**cca2 (tRNA nucleotidyltransferase cca2), Schizosaccharomyces pombe**

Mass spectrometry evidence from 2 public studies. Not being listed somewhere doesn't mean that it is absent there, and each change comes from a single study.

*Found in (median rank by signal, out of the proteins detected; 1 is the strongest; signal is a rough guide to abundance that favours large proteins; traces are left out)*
- cultured cells  rank 1900 of 3600 (1 study)

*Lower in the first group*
- phosphate-free medium for 8 h vs before starvation — Schizosaccharomyces pombe whole-cell lysates — 1.6x
- phosphate-free medium for 12 h vs before starvation — Schizosaccharomyces pombe whole-cell lysates — 1.8x
- phosphate-free medium for 24 h vs before starvation — Schizosaccharomyces pombe whole-cell lysates — 2.4x